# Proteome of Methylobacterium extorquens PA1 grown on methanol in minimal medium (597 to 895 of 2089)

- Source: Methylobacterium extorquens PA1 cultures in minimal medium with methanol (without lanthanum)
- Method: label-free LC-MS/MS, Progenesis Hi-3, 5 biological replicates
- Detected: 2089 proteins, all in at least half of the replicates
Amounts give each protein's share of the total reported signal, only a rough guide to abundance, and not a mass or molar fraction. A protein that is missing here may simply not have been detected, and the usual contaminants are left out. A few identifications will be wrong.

- WP_003601120.1 DSBA oxidoreductase  0.023%
- WP_012254173.1  0.023%
- WP_042508722.1 gamma-glutamyltransferase  0.023%
- WP_012253738.1 hypothetical protein  0.023%
- WP_012253158.1 histidine--tRNA ligase  0.023%
- WP_012255780.1 lytic transglycosylase  0.023%
- WP_003597348.1 cytochrome b  0.023%
- WP_003597359.1 1-(5-phosphoribosyl)-5-[(5-phosphoribosylamino)methylideneamino]imidazole-4-carboxamide isomerase  0.023%
- WP_012253217.1 phenylalanine--tRNA ligase subunit alpha  0.023%
- WP_003606011.1 DNA-binding response regulator  0.023%
- WP_003598048.1 1-deoxy-D-xylulose-5-phosphate reductoisomerase  0.023%
- WP_012255049.1 isochorismatase  0.023%
- WP_012253820.1 dTDP-4-dehydrorhamnose 3,5-epimerase from Methylobacterium extorquens  0.023%
- WP_003599876.1 peptide deformylase  0.022%
- WP_003604931.1 DSBA oxidoreductase  0.022%
- WP_012254140.1 3-deoxy-8-phosphooctulonate synthase  0.022%
- WP_003598580.1 guanylate kinase  0.022%
- WP_012253913.1 DNA-binding protein  0.022%
- ddl D-alanine--D-alanine ligase from Methylorubrum extorquens  0.022%
- WP_003603559.1 porin  0.022%
- WP_003597646.1 3',5'-cyclic-nucleotide phosphodiesterase  0.022%
- WP_012254046.1 phenazine biosynthesis protein PhzF  0.022%
- WP_012254575.1 DNA topoisomerase I  0.022%
- WP_003604034.1 squalene-hopene cyclase  0.022%
- WP_003604125.1 hypothetical protein  0.022%
- WP_012252629.1 ribonuclease T(2)  0.022%
- WP_012254477.1 NYN domain-containing protein  0.022%
- WP_012253002.1 glycosyl transferase family 1  0.022%
- WP_012253686.1 phosphoadenosine phosphosulfate reductase  0.022%
- WP_012255696.1 UDP-N-acetylmuramoylalanyl-D-glutamyl-2, 6-diaminopimelate--D-alanyl-D-alanine ligase  0.022%
- WP_012252558.1 hypothetical protein  0.021%
- WP_012254394.1 CHAD domain-containing protein  0.021%
- hslU ATP-dependent protease ATPase subunit HslU from Methylorubrum extorquens  0.021%
- WP_012254040.1 hypothetical protein  0.021%
- WP_012255783.1 phosphatidylserine decarboxylase  0.021%
- WP_012255593.1 hypothetical protein  0.021%
- WP_041358684.1 alkaline phosphatase  0.021%
- WP_012254024.1 nicotinate-nucleotide diphosphorylase (carboxylating)  0.021%
- WP_042508828.1 membrane protein  0.021%
- WP_041358820.1 oxidoreductase  0.021%
- trmFO Methylenetetrahydrofolate--tRNA-(uracil-5-)-methyltransferase TrmFO from Methylorubrum extorquens  0.021%
- WP_012253488.1 hypothetical protein  0.021%
- WP_042509123.1 sulfate ABC transporter ATP-binding protein  0.021%
- WP_012255192.1 hypothetical protein  0.021%
- WP_012254086.1 trehalose synthase  0.021%
- WP_042508685.1 hypothetical protein  0.02%
- WP_012252136.1 nitrate/sulfonate/bicarbonate ABC transporter ATP-binding protein  0.02%
- WP_012752764.1 hypothetical protein  0.02%
- WP_003602684.1 flagellar motor protein MotA  0.02%
- WP_012252403.1 signal recognition particle protein  0.02%
- aroC Chorismate synthase from Methylorubrum extorquens  0.02%
- WP_012254850.1 hypothetical protein  0.02%
- WP_003601299.1 protein-export membrane protein SecF  0.02%
- WP_012254975.1 pyrroline-5-carboxylate reductase  0.02%
- WP_042508884.1 lysine--tRNA ligase  0.02%
- WP_012255643.1 hypothetical protein  0.02%
- WP_012252722.1 type 11 methyltransferase  0.02%
- WP_012254488.1 hypothetical protein  0.02%
- WP_012255426.1 hydrolase  0.02%
- WP_003600665.1 GMP synthase  0.02%
- WP_012254904.1 glucose-1-phosphate thymidylyltransferase from Methylobacterium extorquens  0.02%
- WP_012254409.1 glycine--tRNA ligase subunit alpha  0.019%
- WP_012254926.1 UDP-N-acetyl glucosamine 2-epimerase  0.019%
- WP_004446265.1 colicin V biosynthesis protein  0.019%
- WP_042508886.1 peroxiredoxin  0.019%
- WP_012253571.1 3-oxoacyl-ACP synthase  0.019%
- proA Gamma-glutamyl phosphate reductase from Methylorubrum extorquens  0.019%
- WP_012252412.1 S-methyl-5-thioribose-1-phosphate isomerase  0.019%
- WP_042509158.1 3-dehydroquinate synthase  0.019%
- WP_003604447.1 hypothetical protein  0.019%
- WP_012255622.1 hypothetical protein  0.019%
- WP_012253154.1 hypothetical protein  0.019%
- WP_003606929.1 metallothionein  0.019%
- WP_012252001.1 23S rRNA (guanosine(2251)-2'-O)-methyltransferase RlmB  0.019%
- WP_012254018.1 antibiotic biosynthesis monooxygenase  0.019%
- WP_012254773.1 hypothetical protein  0.019%
- rpiA Ribose-5-phosphate isomerase A from Methylorubrum extorquens  0.019%
- WP_012254736.1 universal stress protein A  0.019%
- WP_003600093.1 hypothetical protein  0.019%
- WP_012253970.1 bifunctional phosphoribosylaminoimidazolecarboxamide formyltransferase/inosine monophosphate cyclohydrolase  0.019%
- WP_003601878.1 heat-shock protein IbpA  0.019%
- WP_012255071.1 hypothetical protein  0.019%
- WP_012253597.1 ammonia channel protein  0.018%
- WP_003598186.1 NADH-quinone oxidoreductase subunit I  0.018%
- WP_003598087.1 hypothetical protein  0.018%
- WP_012253490.1 8-amino-7-oxononanoate synthase  0.018%
- WP_003598014.1 4-aminobutyrate aminotransferase  0.018%
- WP_012252366.1 thiazole synthase  0.018%
- WP_004446367.1 cysteine desulfurase  0.018%
- rimM Ribosome maturation factor RimM from Methylorubrum extorquens  0.018%
- WP_004446461.1 cyclic nucleotide-binding protein  0.018%
- WP_003601519.1 phosphoglucosamine mutase  0.018%
- WP_012254031.1 oxidoreductase  0.018%
- WP_012254019.1 maleylacetoacetate isomerase  0.018%
- WP_012254618.1 methyltransferase type 12  0.018%
- WP_012252090.1 pseudouridine synthase  0.018%
- WP_003606485.1 ubiquinone/menaquinone biosynthesis methyltransferase  0.018%
- WP_012253170.1 hypothetical protein  0.018%
- WP_012255697.1 UDP-N-acetylmuramoyl-L-alanyl-D-glutamate--2,6-diaminopimelate ligase  0.018%
- WP_012254289.1 hypothetical protein  0.018%
- WP_012254227.1 alpha-D-glucose phosphate-specific phosphoglucomutase  0.018%
- WP_003605472.1 molecular chaperone DnaJ  0.018%
- WP_012253545.1 LemA family protein  0.018%
- WP_012255834.1 ATP-dependent Clp protease ATP-binding subunit ClpA  0.018%
- WP_012252143.1 prephenate dehydratase  0.018%
- WP_003606570.1 metalloprotease  0.018%
- WP_012255785.1 peptidoglycan-binding protein LysM  0.018%
- WP_012252544.1 hypothetical protein  0.018%
- WP_042508830.1 methyltransferase  0.018%
- WP_012605564.1 enoyl-[acyl-carrier-protein] reductase  0.017%
- WP_012253715.1 pyridoxine 5'-phosphate synthase  0.017%
- WP_012252594.1 malonyl-CoA synthase  0.017%
- WP_012254177.1 hypothetical protein  0.017%
- WP_003601219.1 cob(I)yrinic acid a,c-diamide adenosyltransferase  0.017%
- WP_012254447.1 NADPH:quinone oxidoreductase  0.017%
- WP_012252418.1 hypothetical protein  0.017%
- WP_003600046.1 hypothetical protein  0.017%
- WP_012253897.1 GTP-binding protein YchF  0.017%
- pyrE Orotate phosphoribosyltransferase from Methylorubrum extorquens  0.017%
- WP_012254592.1 MexE family multidrug efflux RND transporter periplasmic adaptor subunit  0.017%
- WP_003604409.1 pyridoxamine 5'-phosphate oxidase  0.017%
- WP_012255468.1 hypothetical protein  0.017%
- WP_003598192.1 NADH-quinone oxidoreductase subunit F  0.017%
- WP_004446348.1 hypothetical protein  0.017%
- WP_012254070.1 tRNA pseudouridine(55) synthase  0.017%
- WP_042509056.1 hypothetical protein  0.017%
- WP_012253503.1 hypothetical protein  0.017%
- WP_012253965.1 hypothetical protein  0.017%
- WP_012254118.1 oligoendopeptidase F  0.017%
- WP_012255053.1 NADP oxidoreductase  0.017%
- WP_003599068.1 hypothetical protein  0.017%
- WP_012255549.1 hypothetical protein from Methylobacterium extorquens  0.017%
- WP_003606358.1 hypothetical protein  0.017%
- WP_012255556.1 N-acetyl-gamma-glutamyl-phosphate reductase  0.017%
- obg GTPase Obg from Methylorubrum extorquens  0.017%
- WP_012252625.1 aldehyde oxidase  0.017%
- WP_012252340.1 iron ABC transporter substrate-binding protein  0.017%
- WP_012254693.1 hypothetical protein  0.017%
- WP_012254123.1 NAD synthetase  0.017%
- WP_012253569.1 metal-binding protein  0.017%
- WP_003597383.1 cation acetate symporter  0.017%
- WP_012253502.1 5-(carboxyamino)imidazole ribonucleotide synthase  0.017%
- WP_012255173.1 putrescine/spermidine ABC transporter substrate-binding protein  0.016%
- WP_012253060.1 precorrin-8X methylmutase  0.016%
- WP_012252692.1 histidine kinase  0.016%
- WP_012253570.1 phosphate acyltransferase  0.016%
- WP_012255266.1 phosphoglucomutase  0.016%
- WP_012255721.1 anthranilate synthase component I  0.016%
- WP_003604529.1 adenine phosphoribosyltransferase  0.016%
- WP_003601510.1 peptidoglycan-associated lipoprotein  0.016%
- WP_012255618.1 beta-ketoacyl-ACP synthase II  0.016%
- WP_012253969.1 MFS transporter  0.016%
- WP_012254586.1 cell wall assembly protein  0.016%
- WP_012255295.1 transcription-repair coupling factor  0.016%
- WP_003603687.1 acetyl-CoA carboxylase carboxyltransferase subunit alpha  0.016%
- WP_012255790.1 hypothetical protein  0.016%
- WP_003605626.1 6,7-dimethyl-8-ribityllumazine synthase  0.016%
- WP_003600168.1 sulfurtransferase  0.016%
- WP_012253801.1 thiamine phosphate synthase  0.016%
- WP_012253958.1 imidazole glycerol phosphate synthase subunit HisH  0.016%
- WP_003606016.1 PTS fructose transporter subunit IIA  0.016%
- WP_012255416.1 superoxide dismutase  0.016%
- WP_012253724.1 hypothetical protein  0.016%
- WP_003600165.1 multidrug efflux RND transporter permease subunit  0.016%
- WP_012254789.1 NAD-dependent dehydratase  0.016%
- WP_003607557.1 hypothetical protein  0.016%
- WP_004446663.1 hypothetical protein  0.016%
- WP_003600598.1 glutamate 5-kinase  0.015%
- WP_012252612.1 hypothetical protein  0.015%
- WP_012252196.1 non-canonical purine NTP pyrophosphatase  0.015%
- WP_012255628.1 histidinol-phosphatase  0.015%
- WP_012253080.1  0.015%
- WP_003604717.1 exodeoxyribonuclease VII small subunit  0.015%
- WP_012252170.1 2'-deoxycytidine 5'-triphosphate deaminase  0.015%
- WP_003599648.1 ribosome biogenesis GTPase Der  0.015%
- WP_003605627.1 transcription antitermination factor NusB  0.015%
- WP_012252421.1 coproporphyrinogen III oxidase  0.015%
- pyrF Orotidine 5'-phosphate decarboxylase from Methylorubrum extorquens  0.015%
- WP_012255439.1 cytochrome ubiquinol oxidase subunit II  0.015%
- WP_012254507.1 cobaltochelatase subunit CobT  0.015%
- WP_042508758.1 copper chaperone  0.015%
- WP_012254253.1 succinyl-CoA--3-ketoacid-CoA transferase  0.015%
- WP_042509176.1 5-(carboxyamino)imidazole ribonucleotide mutase  0.015%
- WP_012254846.1 fasciclin  0.015%
- WP_012253700.1 hypothetical protein  0.015%
- WP_012252663.1 NADPH:quinone oxidoreductase  0.015%
- WP_012252889.1 flagellar protein from Methylobacterium extorquens  0.015%
- WP_012254519.1 acyl-CoA dehydrogenase  0.015%
- WP_012253376.1 hypothetical protein  0.015%
- WP_042509209.1 acetoin utilization protein  0.015%
- WP_012255496.1 trehalose-phosphatase  0.015%
- WP_012255203.1 hypothetical protein  0.015%
- WP_003598227.1 hypothetical protein  0.015%
- WP_003602801.1 hypothetical protein  0.015%
- murA UDP-N-acetylglucosamine 1-carboxyvinyltransferase from Methylorubrum extorquens  0.015%
- WP_012253579.1 RNA degradosome polyphosphate kinase  0.015%
- WP_012254301.1 leucyl aminopeptidase  0.015%
- WP_042508892.1 hypothetical protein  0.014%
- WP_003599593.1 DNA-binding response regulator  0.014%
- WP_003605408.1 hypothetical protein  0.014%
- rlmN Dual-specificity RNA methyltransferase RlmN from Methylorubrum extorquens  0.014%
- WP_012253923.1 hydroxyacylglutathione hydrolase  0.014%
- WP_012253664.1 type I methionyl aminopeptidase  0.014%
- WP_012252356.1 hypothetical protein  0.014%
- WP_012253736.1 hypothetical protein  0.014%
- WP_012254574.1 tRNA (guanosine(46)-N7)-methyltransferase TrmB  0.014%
- WP_012252687.1 amino acid decarboxylase  0.014%
- WP_012254125.1 histidine kinase  0.014%
- WP_012252134.1 DNA-binding response regulator  0.014%
- WP_012253506.1 hypothetical protein  0.014%
- WP_012255313.1 LuxR family transcriptional regulator  0.014%
- WP_012253008.1 hypothetical protein  0.014%
- WP_012253487.1 squalene synthase HpnD  0.014%
- WP_003598184.1 NADH:ubiquinone oxidoreductase subunit J  0.014%
- WP_003598011.1 integration host factor subunit alpha  0.014%
- WP_012254350.1 hypothetical protein  0.014%
- WP_012778997.1 ATPase/protein kinase  0.014%
- WP_003598168.1 ABC transporter ATP-binding protein  0.013%
- WP_012255347.1  0.013%
- WP_012255403.1 pyridoxamine 5'-phosphate oxidase  0.013%
- WP_003597124.1 preprotein translocase subunit SecY  0.013%
- WP_012252108.1 peptidase S9  0.013%
- WP_012254526.1 peptidase M16  0.013%
- WP_012254546.1 glutaredoxin 3  0.013%
- WP_003598885.1 3'(2'),5'-bisphosphate nucleotidase CysQ  0.013%
- WP_012254311.1 tyrosine--tRNA ligase  0.013%
- WP_003598085.1 PTS IIA-like nitrogen-regulatory protein PtsN  0.013%
- croR 3-hydroxybutyryl-CoA dehydratase from Methylorubrum extorquens  0.013%
- WP_012252124.1 hypothetical protein  0.013%
- WP_012255775.1 hypothetical protein  0.013%
- WP_003601237.1 multidrug transporter  0.013%
- WP_012253919.1 hypothetical protein  0.013%
- WP_003603430.1 hypothetical protein  0.013%
- WP_042508745.1 elongation factor 4  0.013%
- WP_003598607.1 carbon starvation protein A  0.013%
- hisF Imidazole glycerol phosphate synthase subunit HisF from Methylorubrum extorquens  0.013%
- WP_012255352.1 enoyl-CoA hydratase  0.013%
- WP_012254248.1 ribonuclease D  0.013%
- WP_012254450.1 2-hydroxy-acid oxidase  0.013%
- WP_003603900.1 repressor LexA  0.013%
- minE Cell division topological specificity factor from Methylorubrum extorquens  0.013%
- WP_003602562.1 cobalamin biosynthesis protein CobW  0.013%
- WP_042508644.1 oxidoreductase  0.013%
- WP_012253356.1 diaminopimelate decarboxylase  0.013%
- WP_003602263.1 membrane protein  0.013%
- WP_003597598.1 DNA-binding response regulator  0.013%
- WP_042509033.1 tRNA threonylcarbamoyladenosine biosynthesis protein TsaE  0.013%
- WP_012254651.1 beta-hexosaminidase  0.013%
- WP_003596249.1 hypothetical protein  0.013%
- WP_003603318.1 C4-dicarboxylate ABC transporter  0.013%
- WP_012255364.1 cystathionine beta-lyase  0.013%
- WP_042509090.1 hypothetical protein  0.012%
- WP_012253718.1  0.012%
- WP_012253957.1 hypothetical protein  0.012%
- WP_012255530.1 bifunctional folylpolyglutamate synthase/dihydrofolate synthase  0.012%
- WP_012253197.1 methylenetetrahydrofolate reductase  0.012%
- WP_042508860.1 hypothetical protein from Methylobacterium extorquens  0.012%
- WP_012252645.1 glutathione synthase  0.012%
- WP_003604958.1 glucose-6-phosphate dehydrogenase  0.012%
- WP_012252661.1 bifunctional 3-demethylubiquinone 3-O-methyltransferase/2-octaprenyl-6-hydroxy phenol methylase  0.012%
- WP_012252137.1 ABC transporter permease  0.012%
- WP_003605631.1 D-3-phosphoglycerate dehydrogenase  0.012%
- WP_012253191.1 histidinol-phosphate transaminase  0.012%
- WP_012254417.1 polyprenyl synthetase  0.012%
- WP_003606557.1 DNA-binding response regulator  0.012%
- WP_012255434.1 L-asparaginase  0.012%
- WP_012253628.1 oxalate/formate MFS antiporter  0.012%
- WP_012253189.1 hypothetical protein  0.012%
- WP_042508777.1 tRNA-binding protein  0.012%
- WP_012255705.1 GntR family transcriptional regulator  0.012%
- WP_012255292.1 bifunctional N-acetylglucosamine-1-phosphate uridyltransferase/glucosamine-1-phosphate acetyltransferase  0.012%
- WP_042509177.1 hypothetical protein  0.012%
- WP_042509270.1 phosphoglycerate mutase  0.012%
- WP_012254085.1 alpha-amylase  0.012%
- WP_012254011.1 septum formation inhibitor Maf  0.011%
- WP_003605378.1 MarR family transcriptional regulator  0.011%
- WP_012255411.1 folate-binding protein  0.011%
- WP_012255567.1 hypothetical protein  0.011%
- WP_012255278.1 hypothetical protein  0.011%
- WP_012252870.1 7-carboxy-7-deazaguanine synthase  0.011%
- WP_042508912.1 hypothetical protein  0.011%
- murB UDP-N-acetylenolpyruvoylglucosamine reductase from Methylorubrum extorquens  0.011%
- WP_042509037.1  0.011%
- gltX2 Glutamate--tRNA ligase 2 from Methylorubrum extorquens  0.011%
- WP_003604008.1 hypothetical protein  0.011%
- WP_012254142.1 7-cyano-7-deazaguanine reductase  0.011%
- WP_012253804.1 bifunctional ADP-dependent (S)-NAD(P)H-hydrate dehydratase/NAD(P)H-hydrate epimerase  0.011%
- WP_012252632.1 FAD-binding protein  0.011%
- WP_012254543.1 UDP-glucose 4-epimerase GalE  0.011%
- WP_003598199.1 NADH-quinone oxidoreductase subunit B  0.011%
- WP_003597167.1 hypothetical protein  0.011%
- WP_012255605.1 phosphoenolpyruvate carboxylase  0.011%
- WP_012255687.1 NADP-dependent aryl-alcohol dehydrogenase  0.011%
- WP_042508978.1 excinuclease ABC subunit A  0.011%
- WP_012254293.1 2-deoxyribose-5-phosphate aldolase  0.011%
- WP_012253698.1 oxidoreductase  0.011%
- WP_012253219.1 zinc chelation protein SecC  0.011%
- WP_012254404.1 class I poly(R)-hydroxyalkanoic acid synthase  0.011%
- WP_012253355.1 alpha/beta hydrolase  0.011%